ZMO0740 (CsbD family protein) in Zymomonas mobilis

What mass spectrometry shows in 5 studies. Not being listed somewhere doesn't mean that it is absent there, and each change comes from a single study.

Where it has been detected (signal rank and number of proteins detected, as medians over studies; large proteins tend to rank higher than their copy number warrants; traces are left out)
cultured cells [no. 370 of 1500 (5 studies, 98 to 880)]

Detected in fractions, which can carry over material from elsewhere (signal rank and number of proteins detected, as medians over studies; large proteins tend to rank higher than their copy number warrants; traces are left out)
cultured cells, culture medium [no. 210 of 1200 (1 study)]

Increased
Zymomonas mobilis ZM4 cultures in minimal glucose medium | oxygen exposure for 15 min vs anaerobic time zero | 1.7× (n=3)
Zymomonas mobilis ZM4 cultures in minimal glucose medium | oxygen exposure for 30 min vs anaerobic time zero | 2× (n=3)
Zymomonas mobilis ZM4 cultures in minimal glucose medium | oxygen exposure for 60 min vs anaerobic time zero | 1.9× (n=3)
Zymomonas mobilis ZM4 cultures in minimal glucose medium | oxygen exposure for 120 min vs anaerobic time zero | 1.7× (n=3)
cell pellets of Zymomonas mobilis ZM4 expressing Caulobacter crescentus glycosyl hydrolase GH3 | cellobiose-adapted growth vs glucose growth | 2.4× (n=3)
cell pellets of Zymomonas mobilis ZM4 expressing Caulobacter crescentus glycosyl hydrolase GH3 | sucrose-adapted growth vs glucose growth | 2.3× (n=3)
extracellular fraction (culture supernatant) of Zymomonas mobilis ZM4 expressing Caulobacter crescentus glycosyl hydrolase GH3 | cellobiose-adapted growth vs glucose growth | 2.7× (n=3)
extracellular fraction (culture supernatant) of Zymomonas mobilis ZM4 expressing Caulobacter crescentus glycosyl hydrolase GH3 | sucrose-adapted growth vs glucose growth | 2.2× (n=3)
Zymomonas mobilis ZM4 cells grown in rich medium with glucose | aerobic vs anaerobic growth, rich medium, growth phase | 2.3× (n=3)
Zymomonas mobilis ZM4 cells grown in rich medium with glucose | aerobic vs anaerobic growth, rich medium, stationary phase | 2.4× (n=3)
anaerobic minimal-medium cultures of Zymomonas mobilis ZM4 grown on glucose | ammonium-limited shift to N2 fixation (2 h) vs ammonium-replete control at 2 h | 2.4× (n=2)
anaerobic minimal-medium cultures of Zymomonas mobilis ZM4 grown on glucose | 6 h vs first sample during ammonium-limited shift to N2 fixation | 5.6× (n=3)